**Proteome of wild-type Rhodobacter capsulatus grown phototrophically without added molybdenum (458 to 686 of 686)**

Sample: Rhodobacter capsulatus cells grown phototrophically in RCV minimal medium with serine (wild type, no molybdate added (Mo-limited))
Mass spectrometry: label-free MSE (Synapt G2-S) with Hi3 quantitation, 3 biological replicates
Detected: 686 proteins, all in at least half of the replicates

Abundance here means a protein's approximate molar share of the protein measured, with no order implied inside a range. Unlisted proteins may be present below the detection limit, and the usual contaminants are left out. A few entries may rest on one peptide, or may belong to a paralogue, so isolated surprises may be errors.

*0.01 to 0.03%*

| Gene | Name |
| --- | --- |
| accC | acetyl-CoA carboxylase biotin carboxylase |
| acxC | acetone carboxylase subunit gamma |
| ade | adenine deaminase |
| alr | alanine racemase |
| amn | AMP nucleosidase |
| anfO | nitrogenase iron-iron accessory protein AnfO |
| argC | N-acetyl-gamma-glutamyl-phosphate reductase |
| argD | acetylornithine aminotransferase |
| argH1 | argininosuccinate lyase |
| aroB | 3-dehydroquinate synthase |
| atoB3 | acetyl-CoA acetyltransferase |
| bchI | magnesium chelatase ATPase subunit I |
| bchP | geranylgeranyl reductase |
| bhbA | methylmalonyl-CoA mutase |
| ccmE | cytochrome c-type biogenesis protein CcmE |
| ccmG | thiol:disulfide interchange protein |
| ccoO | cbb3-type cytochrome c oxidase subunit II |
| ccoP | cbb3-type cytochrome c oxidase subunit III |
| clpB | chaperone ClpB |
| cobH | precorrin-8X methylmutase |
| cobQ3 | cobyric acid synthase CobQ |
| crtI | phytoene dehydrogenase |
| csaA | chaperone CsaA |
| ctrA | cell cycle transcriptional regulator CtrA |
| dacC2 | D-alanyl-D-alanine carboxypeptidase |
| dapB | dihydrodipicolinate reductase |
| dapE | succinyl-diaminopimelate desuccinylase |
| def2 | peptide deformylase |
| dppA | dipeptide ABC transporter periplasmic dipeptide-binding protein DppA |
| dut | deoxyuridine 5'-triphosphate nucleotidohydrolase |
| edd | phosphogluconate dehydratase |
| fbp | fructose-bisphosphatase |
| flaA | flagellin protein |
| folB | dihydroneopterin aldolase |
| gcvT2 | glycine cleavage T protein |
| glgA | glycogen synthase |
| glgC | glucose-1-phosphate adenylyltransferase |
| glmS | glutamine--fructose-6-phosphate transaminase |
| glpX | fructose-1_6-bisphosphatase |
| gltB | glutamate synthase (NADPH) subunit alpha |
| gshA | glutamate--cysteine ligase |
| gshB | glutathione synthase |
| gsiB | glutathione ABC transporter periplasmic glutathione-binding protein GsiB |
| hadH | 3-hydroxyacyl-Coa dehydrogenase/3-hydroxy-2-methylbutyryl-CoA dehydrogenase |
| hisA | 1-(5-phosphoribosyl)-5- |
| hisD | histidinol dehydrogenase |
| hisS | histidyl-tRNA synthetase |
| hslO | chaperonin HslO |
| ilvA | threonine dehydratase |
| ispA | geranyltranstransferase |
| ispE | 4-diphosphocytidyl-2C-methyl-D-erythritol kinase |
| kynU | kynureninase |
| lepB | signal peptidase I |
| lldD | L-lactate dehydrogenase |
| lpdA1 | dihydrolipoyl dehydrogenase |
| lpxD |  |
| lrp | leucine-responsive regulatory protein |
| lys1 | saccharopine dehydrogenase |
| lysA | diaminopimelate decarboxylase |
| lysS | lysyl-tRNA synthetase |
| map | methionine aminopeptidase |
| mdeA | methionine gamma-lyase |
| mdtF | multidrug resistance protein MdtF |
| metF | 5_10-methylenetetrahydrofolate reductase |
| metG | methionyl-tRNA synthetase |
| modD | molybdenum utilization protein ModD |
| mraW | S-adenosyl-methyltransferase MraW |
| msrA2 | peptide-methionine-(S)-S-oxide reductase |
| mtnP | S-methyl-5-thioadenosine phosphorylase |
| murA | UDP-N-acetylglucosamine 1-carboxyvinyltransferase |
| murC | UDP-N-acetylmuramate--L-alanine ligase |
| murE | UDP-N-acetylmuramoyl-L-alanyl-D-glutamate--2_6-diaminopimelate ligase |
| murF | UDP-N-acetylmuramoyl-tripeptide--D-alanyl-D-alanine ligase |
| murG | undecaprenyldiphospho-muramoylpentapeptide beta-N-acetylglucosaminyltransferase |
| murI | glutamate racemase |
| nifN | nitrogenase molybdenum-iron cofactor biosynthesis protein NifN |
| nrdJ2 | ribonucleoside-diphosphate reductase NrdJ |
| ntrX | nitrogen assimilation regulatory protein NtrX |
| nuoI | NADH-quinone oxidoreductase subunit I |
| nusB | transcription antitermination factor NusB |
| oppA2 | oligopeptide ABC transporter periplasmic oligopeptide-binding protein OppA |
| oxaA | inner membrane protein OxaA |
| panB | 3-methyl-2-oxobutanoate hydroxymethyltransferase |
| parA | chromosome-partitioning protein ParA |
| parB | chromosome-partitioning protein ParB |
| pepP | aminopeptidase P |
| pepT | peptidase T |
| pfkB | 6-phosphofructokinase |
| phaZ | polyhydroxyalkanoate depolymerase |
| phbC | poly(3-hydroxyalkanoate) polymerase |
| potA1 | polyamine ABC transporter ATP binding protein PotA |
| potD2 | polyamine ABC transporter periplasmic polyamine-binding protein PotD |
| ppdK | pyruvate_ phosphate dikinase |
| prfB | peptide chain release factor 2 |
| psd | phosphatidylserine decarboxylase proenzyme |
| punA | purine-nucleoside phosphorylase |
| purE | phosphoribosylaminoimidazole carboxylase catalytic subunit |
| purM | phosphoribosylformylglycinamidine cyclo-ligase |
| pyrB | aspartate carbamoyltransferase |
| pyrD2 | dihydroorotate oxidase |
| pyrF | orotidine 5'-phosphate decarboxylase |
| pyrG | CTP synthase |
| rbfA | ribosome-binding factor A |
| RCAP_rcc00022 | aldo/keto reductase family oxidoreductase |
| RCAP_rcc00031 | import inner membrane translocase subunit Tim44 |
| RCAP_rcc00053 | U62 family peptidase |
| RCAP_rcc00129 | LacI family transcriptional regulator |
| RCAP_rcc00157 | hypothetical protein |
| RCAP_rcc00212 | hypothetical protein |
| RCAP_rcc00293 | hypothetical protein |
| RCAP_rcc00328 | LuxR family autoinducer-binding transcriptional regulator |
| RCAP_rcc00342 | short-chain dehydrogenase/reductase family oxidoreductase |
| RCAP_rcc00355 | S1 RNA binding domain-containing protein |
| RCAP_rcc00383 | FAD dependent oxidoreductase |
| RCAP_rcc00412 | arylformamidase |
| RCAP_rcc00415 | short-chain dehydrogenase/reductase family oxidoreductase |
| RCAP_rcc00465 | extracellular ligand-binding receptor family protein |
| RCAP_rcc00475 | acyl-CoA dehydrogenase domain-containing protein |
| RCAP_rcc00512 | hypothetical protein |
| RCAP_rcc00540 | nitroreductase |
| RCAP_rcc00543 | hypothetical protein |
| RCAP_rcc00550 | LysR family transcriptional regulator |
| RCAP_rcc00617 | hemolysin D |
| RCAP_rcc00837 | hypothetical protein |
| RCAP_rcc01116 | PhoH family protein |
| RCAP_rcc01231 | UbiH/UbiF/VisC/COQ6 family ubiquinone biosynthesis hydroxylase |
| RCAP_rcc01385 | NDUFA4 family NADH ubiquinone oxidoreductase subunit |
| RCAP_rcc01465 | hypothetical protein |
| RCAP_rcc01605 | thiamine monophosphate synthase |
| RCAP_rcc01633 | outer membrane chaperone Skp family protein |
| RCAP_rcc01643 | transglutaminase-like family protein |
| RCAP_rcc01780 | M20 family peptidase |
| RCAP_rcc02080 | HAD superfamily hydrolase |
| RCAP_rcc02248 | aldo/keto reductase family oxidoreductase |
| RCAP_rcc02390 | alkane 1-monooxygenase |
| RCAP_rcc02427 | M23 family peptidase |
| RCAP_rcc02437 | cytochrome P450 family protein |
| RCAP_rcc02607 | NDUFA12 family NADH ubiquinone oxidoreductase subunit |
| RCAP_rcc02625 | hypothetical protein |
| RCAP_rcc02634 | response regulator receiver modulated diguanylate cyclase/phosphodiesterase |
| RCAP_rcc02679 | pyridine nucleotide-disulfide oxidoreductase |
| RCAP_rcc02746 | RND family efflux transporter subunit MFP |
| RCAP_rcc02778 | class I glutamine amidotransferase |
| RCAP_rcc02790 | CarD family transcriptional regulator |
| RCAP_rcc02800 | hypothetical protein |
| RCAP_rcc02805 | hypothetical protein |
| RCAP_rcc02819 | hypothetical protein |
| RCAP_rcc02824 | DSBA family oxidoreductase |
| RCAP_rcc02827 | hypothetical protein |
| RCAP_rcc02939 | hypothetical protein |
| RCAP_rcc03329 | class I/II aminotransferase |
| RCAP_rcc03359 | iron siderophore/cobalamin ABC transporter periplasmic iron siderophore/cobalamin-binding protein |
| RCAP_rcc03490 | endoribonuclease_ L-PSP family |
| recA | RecA protein |
| rnd1 | ribonuclease D |
| rpmD | 50S ribosomal protein L30 |
| rpoZ | DNA-directed RNA polymerase omega subunit |
| rsbQ | sigma factor SigB regulation protein RsbQ |
| sdhB | succinate dehydrogenase_ iron-sulfur subunit |
| soxA | sarcosine oxidase subunit alpha |
| speB1 | agmatinase |
| ssb1 | single-stranded DNA-binding protein |
| tatB | Sec-independent protein translocase TatB |
| tolQ | TolQ protein |
| topA | DNA topoisomerase I |
| trpA | tryptophan synthase subunit alpha |
| trpC | indole-3-glycerol phosphate synthase |
| trpE | anthranilate synthase component I |
| ubiE | ubiquinone/menaquinone biosynthesis methyltransferase UbiE |
| ugd | UDP-glucose 6-dehydrogenase |
| ureC | urease subunit alpha |
| ushA | 5'-nucleotidase |
| yaeT | outer membrane protein assembly factor YaeT |
| zwf | glucose-6-phosphate 1-dehydrogenase |

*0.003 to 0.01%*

| Gene | Name |
| --- | --- |
| atoB1 | acetyl-CoA acetyltransferase |
| bchB | light-independent protochlorophyllide reductase subunit B |
| bchN | light-independent protochlorophyllide reductase N subunit |
| cobC | threonine-phosphate decarboxylase |
| dcp | peptidyl-dipeptidase Dcp |
| deoA | thymidine phosphorylase |
| dsbE | thiol:disulfide interchange protein |
| ffh | signal recognition particle protein |
| garR | 2-hydroxy-3-oxopropionate reductase |
| glmM | phosphoglucosamine mutase |
| gor | glutathione-disulfide reductase |
| gpt | xanthine phosphoribosyltransferase |
| guaD | guanine deaminase |
| gyaR2 | glyoxylate reductase |
| gyrB | DNA gyrase subunit B |
| hisP | polar amino acid ABC transporter ATP-binding protein HisP |
| hisZ | ATP phosphoribosyltransferase regulatory subunit |
| hupH | hydrogenase expression/formation protein HupH |
| lspL1 | UDP-glucuronate 5'-epimerase |
| metH3 | methionine synthase subunit A |
| mopB | molybdenum transport operon repressor MopB |
| murD | UDP-N-acetylmuramoylalanine--D-glutamate ligase |
| nagZ | beta-N-acetylhexosaminidase |
| nifS | cysteine desulfurase |
| pdxH | pyridoxal 5'-phosphate synthase |
| prfC | peptide chain release factor 3 |
| proV1 | glycine betaine/L-proline ABC transporter ATP-binding protein ProV |
| pykA1 | pyruvate kinase |
| RCAP_rcc00026 | hypothetical protein |
| RCAP_rcc00175 | hypothetical protein |
| RCAP_rcc00190 | ABC transporter ATP-binding/permease |
| RCAP_rcc00194 | ErfK/YbiS/YcfS/YnhG family protein/Tat domain-containing protein |
| RCAP_rcc00386 | hypothetical protein |
| RCAP_rcc00404 | Sua5/YciO/YrdC/YwlC family protein |
| RCAP_rcc00536 | GNAT family acetyltransferase |
| RCAP_rcc01176 | GDSL-like lipase/acylhydrolase |
| RCAP_rcc01184 | CsbD family protein |
| RCAP_rcc01303 | Cas2 family CRISPR-associated protein |
| RCAP_rcc01756 | 2-isopropylmalate synthase/homocitrate synthase |
| RCAP_rcc01816 | family 5 extracellular solute-binding protein |
| RCAP_rcc02289 | two-component response regulator receiver protein |
| RCAP_rcc02296 | GTP-binding protein Obg/CgtA |
| RCAP_rcc02434 | cephalosporin hydroxylase |
| RCAP_rcc02557 | uncharacterized protein family UPF0262 |
| RCAP_rcc02560 | hypothetical protein |
| RCAP_rcc02704 | NLP/P60 family protein |
| RCAP_rcc02872 | hypothetical protein |
| RCAP_rcc03042 | lipoprotein |
| RCAP_rcc03162 | mandelate racemase/muconate lactonizing enzyme family protein |
| RCAP_rcc03330 | amidase |
| RCAP_rcc03401 | band 7 protein family |
| rluC | ribosomal large subunit pseudouridine synthase C |
| rnr | ribonuclease R |
| soxB | sarcosine oxidase subunit beta |
| truB | tRNA pseudouridine synthase B |